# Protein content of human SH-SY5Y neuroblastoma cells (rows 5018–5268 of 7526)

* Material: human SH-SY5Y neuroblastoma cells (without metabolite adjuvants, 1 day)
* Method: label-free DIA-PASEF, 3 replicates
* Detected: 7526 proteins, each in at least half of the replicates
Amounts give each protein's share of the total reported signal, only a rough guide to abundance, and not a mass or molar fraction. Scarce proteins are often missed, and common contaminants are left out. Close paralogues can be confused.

5018. DNAJC16 (DnaJ homolog subfamily C member 16) [Q9Y2G8] | 16 ppm
5019. KLHL26 (Kelch-like protein 26) [Q53HC5] | 16 ppm
5020. TBC1D17 (TBC1 domain family member 17) [Q9HA65] | 16 ppm
5021. EIF2D (Eukaryotic translation initiation factor 2D) [P41214] | 16 ppm
5022. MAP3K7 (Mitogen-activated protein kinase kinase kinase 7) [O43318] | 16 ppm
5023. SMCR8 (Guanine nucleotide exchange protein SMCR8) [Q8TEV9] | 16 ppm
5024. CDCA8 (Borealin) [Q53HL2] | 16 ppm
5025. KIFAP3 (Kinesin-associated protein 3) [Q92845] | 16 ppm
5026. RHOG (Rho-related GTP-binding protein RhoG) [P84095] | 16 ppm
5027. LIX1L (LIX1-like protein) [Q8IVB5] | 16 ppm
5028. RIPK1 (Receptor-interacting serine/threonine-protein kinase 1) [Q13546] | 16 ppm
5029. CTDP1 (RNA polymerase II subunit A C-terminal domain phosphatase) [Q9Y5B0] | 16 ppm
5030. SLC25A44 (Solute carrier family 25 member 44) [Q96H78] | 16 ppm
5031. RAF1 (RAF proto-oncogene serine/threonine-protein kinase) [P04049] | 16 ppm
5032. STBD1 (Starch-binding domain-containing protein 1) [O95210] | 16 ppm
5033. C1orf122 (Uncharacterized protein C1orf122) [Q6ZSJ8] | 16 ppm
5034. TK1 (Thymidine kinase, cytosolic) [P04183] | 16 ppm
5035. BCL2L1 (Bcl-2-like protein 1) [Q07817] | 16 ppm
5036. NEK1 (Serine/threonine-protein kinase Nek1) [Q96PY6] | 16 ppm
5037. EFNB2 (Ephrin-B2) [P52799] | 16 ppm
5038. WDR7 (WD repeat-containing protein 7) [Q9Y4E6] | 16 ppm
5039. MAGI1 (Membrane-associated guanylate kinase, WW and PDZ domain-containing protein 1) [Q96QZ7] | 16 ppm
5040. TOR3A (Torsin-3A) [Q9H497] | 16 ppm
5041. ZNF800 (Zinc finger protein 800) [Q2TB10] | 16 ppm
5042. ATG16L1 (Autophagy-related protein 16-1) [Q676U5] | 16 ppm
5043. KIN (DNA/RNA-binding protein KIN17) [O60870] | 16 ppm
5044. TMEM115 (Transmembrane protein 115) [Q12893] | 16 ppm
5045. TM9SF1 (Transmembrane 9 superfamily member 1) [O15321] | 16 ppm
5046. RPP40 (Ribonuclease P protein subunit p40) [O75818] | 16 ppm
5047. SLC39A6 (Zinc transporter ZIP6) [Q13433] | 16 ppm
5048. ATE1 (Arginyl-tRNA--protein transferase 1) [O95260] | 16 ppm
5049. SDC1 (Syndecan-1) [P18827] | 16 ppm
5050. TRIM26 (Tripartite motif-containing protein 26) [Q12899] | 16 ppm
5051. FOXO3 (Forkhead box protein O3) [O43524] | 15 ppm
5052. UHRF2 (E3 ubiquitin-protein ligase UHRF2) [Q96PU4] | 15 ppm
5053. PIP4P2 (Type 2 phosphatidylinositol 4,5-bisphosphate 4-phosphatase) [Q8N4L2] | 15 ppm
5054. ZNF830 (Zinc finger protein 830) [Q96NB3] | 15 ppm
5055. DMXL2 (DmX-like protein 2) [Q8TDJ6] | 15 ppm
5056. SDF2 (Stromal cell-derived factor 2) [Q99470] | 15 ppm
5057. WIPF2 (WAS/WASL-interacting protein family member 2) [Q8TF74] | 15 ppm
5058. FANCG (Fanconi anemia group G protein) [O15287] | 15 ppm
5059. MADD (MAP kinase-activating death domain protein) [Q8WXG6] | 15 ppm
5060. NVL (Nuclear valosin-containing protein-like) [O15381] | 15 ppm
5061. PANK2 (Pantothenate kinase 2, mitochondrial) [Q9BZ23] | 15 ppm
5062. RGS10 (Regulator of G-protein signaling 10) [O43665] | 15 ppm
5063. TTC21B (Tetratricopeptide repeat protein 21B) [Q7Z4L5] | 15 ppm
5064. GNB1L (Guanine nucleotide-binding protein subunit beta-like protein 1) [Q9BYB4] | 15 ppm
5065. CASP2 (Caspase-2) [P42575] | 15 ppm
5066. DIRAS1 (GTP-binding protein Di-Ras1) [O95057] | 15 ppm
5067. HSCB (Iron-sulfur cluster co-chaperone protein HscB) [Q8IWL3] | 15 ppm
5068. SLC1A4 (Neutral amino acid transporter A) [P43007] | 15 ppm
5069. GOLM1 (Golgi membrane protein 1) [Q8NBJ4] | 15 ppm
5070. TRAPPC8 (Trafficking protein particle complex subunit 8) [Q9Y2L5] | 15 ppm
5071. CIT (Citron Rho-interacting kinase) [O14578] | 15 ppm
5072. GXYLT1 (Glucoside xylosyltransferase 1) [Q4G148] | 15 ppm
5073. NR2C2AP (Nuclear receptor 2C2-associated protein) [Q86WQ0] | 15 ppm
5074. TRAPPC6B (Trafficking protein particle complex subunit 6B) [Q86SZ2] | 15 ppm
5075. TJAP1 (Tight junction-associated protein 1) [Q5JTD0] | 15 ppm
5076. COG6 (Conserved oligomeric Golgi complex subunit 6) [Q9Y2V7] | 15 ppm
5077. ABHD13 (Protein ABHD13) [Q7L211] | 15 ppm
5078. RAP2A (Ras-related protein Rap-2a) [P10114] | 15 ppm
5079. SLC25A29 (Mitochondrial basic amino acids transporter) [Q8N8R3] | 15 ppm
5080. XPR1 (Solute carrier family 53 member 1) [Q9UBH6] | 15 ppm
5081. BICD2 (Protein bicaudal D homolog 2) [Q8TD16] | 15 ppm
5082. CHSY1 (Chondroitin sulfate synthase 1) [Q86X52] | 15 ppm
5083. SELENOO (Protein adenylyltransferase SelO, mitochondrial) [Q9BVL4] | 15 ppm
5084. PBX3 (Pre-B-cell leukemia transcription factor 3) [P40426] | 15 ppm
5085. UNC13D (Protein unc-13 homolog D) [Q70J99] | 15 ppm
5086. SUOX (Sulfite oxidase, mitochondrial) [P51687] | 15 ppm
5087. EPN3 (Epsin-3) [Q9H201] | 15 ppm
5088. KIAA0319L (Dyslexia-associated protein KIAA0319-like protein) [Q8IZA0] | 15 ppm
5089. TANC2 (Protein TANC2) [Q9HCD6] | 15 ppm
5090. CLCN6 (H(+)/Cl(-) exchange transporter 6) [P51797] | 15 ppm
5091. RANBP10 (Ran-binding protein 10) [Q6VN20] | 15 ppm
5092. ZC3H7B (Zinc finger CCCH domain-containing protein 7B) [Q9UGR2] | 15 ppm
5093. ITGB1BP1 (Integrin beta-1-binding protein 1) [O14713] | 15 ppm
5094. CUL9 (Cullin-9) [Q8IWT3] | 15 ppm
5095. CLIC6 (Chloride intracellular channel protein 6) [Q96NY7] | 15 ppm
5096. IPO13 (Importin-13) [O94829] | 15 ppm
5097. INPP5F (Phosphatidylinositide phosphatase SAC2) [Q9Y2H2] | 15 ppm
5098. HEATR3 (HEAT repeat-containing protein 3) [Q7Z4Q2] | 15 ppm
5099. FAM118B (Protein FAM118B) [Q9BPY3] | 15 ppm
5100. ANKZF1 (tRNA endonuclease ANKZF1) [Q9H8Y5] | 15 ppm
5101. BSDC1 (BSD domain-containing protein 1) [Q9NW68] | 15 ppm
5102. COX19 (Cytochrome c oxidase assembly protein COX19) [Q49B96] | 15 ppm
5103. JAM2 (Junctional adhesion molecule B) [P57087] | 15 ppm
5104. AHDC1 (Transcription factor Gibbin) [Q5TGY3] | 15 ppm
5105. RBM38 (RNA-binding protein 38) [Q9H0Z9] | 15 ppm
5106. CENPS (Centromere protein S) [Q8N2Z9] | 15 ppm
5107. HPS6 (BLOC-2 complex member HPS6) [Q86YV9] | 15 ppm
5108. MFSD3 (Major facilitator superfamily domain-containing protein 3) [Q96ES6] | 15 ppm
5109. TTF1 (Transcription termination factor 1) [Q15361] | 15 ppm
5110. TCP11L1 (T-complex protein 11-like protein 1) [Q9NUJ3] | 15 ppm
5111. RABGAP1L (Rab GTPase-activating protein 1-like) [Q5R372] | 15 ppm
5112. LRP8 (Low-density lipoprotein receptor-related protein 8) [Q14114] | 15 ppm
5113. MAD2L1BP (MAD2L1-binding protein) [Q15013] | 15 ppm
5114. PPP1R21 (Protein phosphatase 1 regulatory subunit 21) [Q6ZMI0] | 15 ppm
5115. RETSAT (All-trans-retinol 13,14-reductase) [Q6NUM9] | 15 ppm
5116. TUT1 (Speckle targeted PIP5K1A-regulated poly(A) polymerase) [Q9H6E5] | 15 ppm
5117. MCUR1 (Mitochondrial calcium uniporter regulator 1) [Q96AQ8] | 15 ppm
5118. POLE (DNA polymerase epsilon catalytic subunit A) [Q07864] | 15 ppm
5119. PIKFYVE (1-phosphatidylinositol 3-phosphate 5-kinase) [Q9Y2I7] | 15 ppm
5120. PEX19 (Peroxisomal biogenesis factor 19) [P40855] | 15 ppm
5121. UBL7 (Ubiquitin-like protein 7) [Q96S82] | 15 ppm
5122. RLIG1 (RNA ligase 1) [Q8N999] | 15 ppm
5123. LRBA (Lipopolysaccharide-responsive and beige-like anchor protein) [P50851] | 15 ppm
5124. HAUS7 (HAUS augmin-like complex subunit 7) [Q99871] | 15 ppm
5125. MEX3D (RNA-binding protein MEX3D) [Q86XN8] | 15 ppm
5126. VPS50 (Syndetin) [Q96JG6] | 15 ppm
5127. ZYG11B (Protein zyg-11 homolog B) [Q9C0D3] | 15 ppm
5128. VARS2 (Valine--tRNA ligase, mitochondrial) [Q5ST30] | 15 ppm
5129. ARMCX2 (Armadillo repeat-containing X-linked protein 2) [Q7L311] | 15 ppm
5130. AKR1C3 (Aldo-keto reductase family 1 member C3) [P42330] | 15 ppm
5131. DTX3 (Probable E3 ubiquitin-protein ligase DTX3) [Q8N9I9] | 15 ppm
5132. STXBP5 (Syntaxin-binding protein 5) [Q5T5C0] | 15 ppm
5133. GATC (Glutamyl-tRNA(Gln) amidotransferase subunit C, mitochondrial) [O43716] | 15 ppm
5134. JUNB (Transcription factor JunB) [P17275] | 15 ppm
5135. CENPH (Centromere protein H) [Q9H3R5] | 15 ppm
5136. REL (Proto-oncogene c-Rel) [Q04864] | 15 ppm
5137. AURKA (Aurora kinase A) [O14965] | 15 ppm
5138. SLX4 (Structure-specific endonuclease subunit SLX4) [Q8IY92] | 15 ppm
5139. TRAPPC9 (Trafficking protein particle complex subunit 9) [Q96Q05] | 15 ppm
5140. TM2D3 (TM2 domain-containing protein 3) [Q9BRN9] | 15 ppm
5141. CDC42BPA (Serine/threonine-protein kinase MRCK alpha) [Q5VT25] | 15 ppm
5142. C9orf72 (Guanine nucleotide exchange factor C9orf72) [Q96LT7] | 15 ppm
5143. RWDD4 (RWD domain-containing protein 4) [Q6NW29] | 15 ppm
5144. TCEA2 (Transcription elongation factor A protein 2) [Q15560] | 15 ppm
5145. CRTC2 (CREB-regulated transcription coactivator 2) [Q53ET0] | 15 ppm
5146. PRKD2 (Serine/threonine-protein kinase D2) [Q9BZL6] | 15 ppm
5147. AMDHD2 (N-acetylglucosamine-6-phosphate deacetylase) [Q9Y303] | 15 ppm
5148. AMZ2 (Archaemetzincin-2) [Q86W34] | 15 ppm
5149. MED6 (Mediator of RNA polymerase II transcription subunit 6) [O75586] | 15 ppm
5150. FLYWCH2 (FLYWCH family member 2) [Q96CP2] | 15 ppm
5151. COQ8B (Atypical kinase COQ8B, mitochondrial) [Q96D53] | 15 ppm
5152. RAB27A (Ras-related protein Rab-27A) [P51159] | 15 ppm
5153. PPIP5K1 (Inositol hexakisphosphate and diphosphoinositol-pentakisphosphate kinase 1) [Q6PFW1] | 15 ppm
5154. SEPSECS (O-phosphoseryl-tRNA(Sec) selenium transferase) [Q9HD40] | 15 ppm
5155. FAM171A2 (Protein FAM171A2) [A8MVW0] | 15 ppm
5156. KBTBD4 (Kelch repeat and BTB domain-containing protein 4) [Q9NVX7] | 15 ppm
5157. CYLD (Ubiquitin carboxyl-terminal hydrolase CYLD) [Q9NQC7] | 15 ppm
5158. RBM33 (RNA-binding protein 33) [Q96EV2] | 15 ppm
5159. RAPH1 (Ras-associated and pleckstrin homology domains-containing protein 1) [Q70E73] | 15 ppm
5160. RAB33A (Ras-related protein Rab-33A) [Q14088] | 15 ppm
5161. GALNS (N-acetylgalactosamine-6-sulfatase) [P34059] | 15 ppm
5162. RAPGEF2 (Rap guanine nucleotide exchange factor 2) [Q9Y4G8] | 15 ppm
5163. GGT7 (Glutathione hydrolase 7) [Q9UJ14] | 15 ppm
5164. CCNC (Cyclin-C) [P24863] | 15 ppm
5165. PRXL2B (Prostamide/prostaglandin F synthase) [Q8TBF2] | 15 ppm
5166. EOGT (EGF domain-specific O-linked N-acetylglucosamine transferase) [Q5NDL2] | 15 ppm
5167. RINT1 (RAD50-interacting protein 1) [Q6NUQ1] | 15 ppm
5168. DYNC2H1 (Cytoplasmic dynein 2 heavy chain 1) [Q8NCM8] | 15 ppm
5169. GIGYF1 (GRB10-interacting GYF protein 1) [O75420] | 15 ppm
5170. CUSTOS (Protein CUSTOS) [Q96C57] | 15 ppm
5171. DYNC2LI1 (Cytoplasmic dynein 2 light intermediate chain 1) [Q8TCX1] | 14 ppm
5172. ANPEP (Aminopeptidase N) [P15144] | 14 ppm
5173. TBCEL (Tubulin-specific chaperone cofactor E-like protein) [Q5QJ74] | 14 ppm
5174. YEATS2 (YEATS domain-containing protein 2) [Q9ULM3] | 14 ppm
5175. B4GALT4 (Beta-1,4-galactosyltransferase 4) [O60513] | 14 ppm
5176. BNIP3L (BCL2/adenovirus E1B 19 kDa protein-interacting protein 3-like) [O60238] | 14 ppm
5177. DCAF16 (DDB1- and CUL4-associated factor 16) [Q9NXF7] | 14 ppm
5178. TGFB1I1 (Transforming growth factor beta-1-induced transcript 1 protein) [O43294] | 14 ppm
5179. MVB12B (Multivesicular body subunit 12B) [Q9H7P6] | 14 ppm
5180. CLCN5 (H(+)/Cl(-) exchange transporter 5) [P51795] | 14 ppm
5181. ATF2 (Cyclic AMP-dependent transcription factor ATF-2) [P15336] | 14 ppm
5182. GGA1 (ADP-ribosylation factor-binding protein GGA1) [Q9UJY5] | 14 ppm
5183. KTI12 (Protein KTI12 homolog) [Q96EK9] | 14 ppm
5184. MPDZ (Multiple PDZ domain protein) [O75970] | 14 ppm
5185. BLOC1S1 (Biogenesis of lysosome-related organelles complex 1 subunit 1) [P78537] | 14 ppm
5186. TAPT1 (Transmembrane anterior posterior transformation protein 1 homolog) [Q6NXT6] | 14 ppm
5187. CCDC174 (Coiled-coil domain-containing protein 174) [Q6PII3] | 14 ppm
5188. CD2AP (CD2-associated protein) [Q9Y5K6] | 14 ppm
5189. IGF1R (Insulin-like growth factor 1 receptor) [P08069] | 14 ppm
5190. PARP16 (Protein mono-ADP-ribosyltransferase PARP16) [Q8N5Y8] | 14 ppm
5191. DNAJC30 (DnaJ homolog subfamily C member 30, mitochondrial) [Q96LL9] | 14 ppm
5192. SMG6 (Telomerase-binding protein EST1A) [Q86US8] | 14 ppm
5193. ZFAND6 (AN1-type zinc finger protein 6) [Q6FIF0] | 14 ppm
5194. ZBTB8OS (Protein archease) [Q8IWT0] | 14 ppm
5195. YIPF6 (Protein YIPF6) [Q96EC8] | 14 ppm
5196. FHIT (Bis(5'-adenosyl)-triphosphatase) [P49789] | 14 ppm
5197. CAPN5 (Calpain-5) [O15484] | 14 ppm
5198. CEP78 (Centrosomal protein of 78 kDa) [Q5JTW2] | 14 ppm
5199. JADE1 (Protein Jade-1) [Q6IE81] | 14 ppm
5200. DICER1 (Endoribonuclease Dicer) [Q9UPY3] | 14 ppm
5201. MAGI3 (Membrane-associated guanylate kinase, WW and PDZ domain-containing protein 3) [Q5TCQ9] | 14 ppm
5202. TRADD (Tumor necrosis factor receptor type 1-associated DEATH domain protein) [Q15628] | 14 ppm
5203. CDCA5 (Sororin) [Q96FF9] | 14 ppm
5204. BRMS1L (Breast cancer metastasis-suppressor 1-like protein) [Q5PSV4] | 14 ppm
5205. WDR59 (GATOR2 complex protein WDR59) [Q6PJI9] | 14 ppm
5206. LUM (Lumican) [P51884] | 14 ppm
5207. LYZ (Lysozyme C) [P61626] | 14 ppm
5208. KANK2 (KN motif and ankyrin repeat domain-containing protein 2) [Q63ZY3] | 14 ppm
5209. EIF4ENIF1 (Eukaryotic translation initiation factor 4E transporter) [Q9NRA8] | 14 ppm
5210. CIAO2A (Cytosolic iron-sulfur assembly component 2A) [Q9H5X1] | 14 ppm
5211. LGMN (Legumain) [Q99538] | 14 ppm
5212. COL6A2 (Collagen alpha-2(VI) chain) [P12110] | 14 ppm
5213. MCC (Colorectal mutant cancer protein) [P23508] | 14 ppm
5214. PGM2L1 (Glucose 1,6-bisphosphate synthase) [Q6PCE3] | 14 ppm
5215. PHKG2 (Phosphorylase b kinase gamma catalytic chain, liver/testis isoform) [P15735] | 14 ppm
5216. SUMF1 (Formylglycine-generating enzyme) [Q8NBK3] | 14 ppm
5217. VPS41 (Vacuolar protein sorting-associated protein 41 homolog) [P49754] | 14 ppm
5218. TBC1D22A (TBC1 domain family member 22A) [Q8WUA7] | 14 ppm
5219. ATP8A1 (Phospholipid-transporting ATPase IA) [Q9Y2Q0] | 14 ppm
5220. KCTD1 (BTB/POZ domain-containing protein KCTD1) [Q719H9] | 14 ppm
5221. B3GALT6 (Beta-1,3-galactosyltransferase 6) [Q96L58] | 14 ppm
5222. EEF1AKMT4-ECE2 (EEF1AKMT4-ECE2 readthrough transcript protein) [P0DPD8] | 14 ppm
5223. RP9 (Retinitis pigmentosa 9 protein) [Q8TA86] | 14 ppm
5224. TUBGCP5 (Gamma-tubulin complex component 5) [Q96RT8] | 14 ppm
5225. CD200 (OX-2 membrane glycoprotein) [P41217] | 14 ppm
5226. MTERF4 (Transcription termination factor 4, mitochondrial) [Q7Z6M4] | 14 ppm
5227. UTP23 (rRNA-processing protein UTP23 homolog) [Q9BRU9] | 14 ppm
5228. CRBN (Protein cereblon) [Q96SW2] | 14 ppm
5229. NRIP1 (Nuclear receptor-interacting protein 1) [P48552] | 14 ppm, detected in 2 of 3
5230. TOR2A (Torsin-2A) [Q5JU69] | 14 ppm
5231. DHX35 (Probable ATP-dependent RNA helicase DHX35) [Q9H5Z1] | 14 ppm
5232. TMEM223 (Transmembrane protein 223) [A0PJW6] | 14 ppm
5233. GINS1 (DNA replication complex GINS protein PSF1) [Q14691] | 14 ppm
5234. RNASEH1 (Ribonuclease H1) [O60930] | 14 ppm
5235. SPPL2A (Signal peptide peptidase-like 2A) [Q8TCT8] | 14 ppm
5236. ECT2 (Protein ECT2) [Q9H8V3] | 14 ppm
5237. IQSEC1 (IQ motif and SEC7 domain-containing protein 1) [Q6DN90] | 14 ppm
5238. RNF123 (E3 ubiquitin-protein ligase RNF123) [Q5XPI4] | 14 ppm
5239. POGK (Pogo transposable element with KRAB domain) [Q9P215] | 14 ppm
5240. RGL2 (Ral guanine nucleotide dissociation stimulator-like 2) [O15211] | 14 ppm
5241. ITCH (E3 ubiquitin-protein ligase Itchy homolog) [Q96J02] | 14 ppm
5242. EIF2AK4 (eIF-2-alpha kinase GCN2) [Q9P2K8] | 14 ppm
5243. MED16 (Mediator of RNA polymerase II transcription subunit 16) [Q9Y2X0] | 14 ppm
5244. YJU2 (Splicing factor YJU2) [Q9BW85] | 14 ppm
5245. FPGS (Folylpolyglutamate synthase, mitochondrial) [Q05932] | 14 ppm
5246. MTCL1 (Microtubule cross-linking factor 1) [Q9Y4B5] | 14 ppm
5247. ISCU (Iron-sulfur cluster assembly enzyme ISCU) [Q9H1K1] | 14 ppm
5248. RECQL5 (ATP-dependent DNA helicase Q5) [O94762] | 14 ppm
5249. PYGO2 (Pygopus homolog 2) [Q9BRQ0] | 14 ppm
5250. HAUS1 (HAUS augmin-like complex subunit 1) [Q96CS2] | 14 ppm
5251. C6orf89 (Bombesin receptor-activated protein C6orf89) [Q6UWU4] | 14 ppm
5252. PSMB9 (Proteasome subunit beta type-9) [P28065] | 14 ppm
5253. RIOK1 (Serine/threonine-protein kinase RIO1) [Q9BRS2] | 14 ppm
5254. YBEY (Endoribonuclease YbeY) [P58557] | 14 ppm
5255. PUS3 (tRNA pseudouridine(38/39) synthase) [Q9BZE2] | 14 ppm
5256. ZMYND11 (Zinc finger MYND domain-containing protein 11) [Q15326] | 14 ppm
5257. FZD2 (Frizzled-2) [Q14332] | 14 ppm
5258. VTI1A (Vesicle transport through interaction with t-SNAREs homolog 1A) [Q96AJ9] | 14 ppm
5259. DIP2A (Disco-interacting protein 2 homolog A) [Q14689] | 14 ppm
5260. SIRT6 (NAD-dependent protein deacylase sirtuin-6) [Q8N6T7] | 14 ppm
5261. LRIF1 (Ligand-dependent nuclear receptor-interacting factor 1) [Q5T3J3] | 14 ppm
5262. PRPS2 (Ribose-phosphate pyrophosphokinase 2) [P11908] | 14 ppm
5263. NEDD9 (Enhancer of filamentation 1) [Q14511] | 14 ppm
5264. ALG10B (Dol-P-Glc:Glc(2)Man(9)GlcNAc(2)-PP-Dol alpha-1,2-glucosyltransferase) [Q5I7T1] | 14 ppm
5265. SLC30A5 (Proton-coupled zinc antiporter SLC30A5) [Q8TAD4] | 14 ppm
5266. YPEL5 (Protein yippee-like 5) [P62699] | 14 ppm
5267. PPP1R12C (Protein phosphatase 1 regulatory subunit 12C) [Q9BZL4] | 14 ppm
5268. EPHB3 (Ephrin type-B receptor 3) [P54753] | 14 ppm